## Equus caballus SUPT16H – FACT complex subunit

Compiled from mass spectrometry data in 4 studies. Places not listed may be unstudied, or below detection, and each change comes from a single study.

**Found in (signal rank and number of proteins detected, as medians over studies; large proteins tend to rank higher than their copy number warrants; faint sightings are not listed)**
* common digital extensor tendon	no. 1100 of 3800 (1 study)
* superficial digital flexor tendon	no. 1200 of 4600 (1 study)
* deep digital flexor tendon	no. 1200 of 3900 (1 study)
* myofibroblasts	no. 1400 of 3200 (1 study)
* endometrium	no. 1400 of 2000 (1 study)
* articular cartilage	no. 1700 of 3000 (1 study)